Vibrio parahaemolyticus grcA – Autonomous glycyl radical cofactor [NZ_MQUE01000014.1_prot_WP_005459053.1_63]

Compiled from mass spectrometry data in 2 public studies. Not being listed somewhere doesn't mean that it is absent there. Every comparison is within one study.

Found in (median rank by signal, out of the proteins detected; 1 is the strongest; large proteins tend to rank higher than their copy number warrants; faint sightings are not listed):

• biofilm — #55 of 1600 (1 study)
• cultured cells — #230 of 2200 (1 study)

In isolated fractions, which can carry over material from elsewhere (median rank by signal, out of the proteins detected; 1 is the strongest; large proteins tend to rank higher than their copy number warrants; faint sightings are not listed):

• cultured cells, culture medium — #87 of 790 (1 study)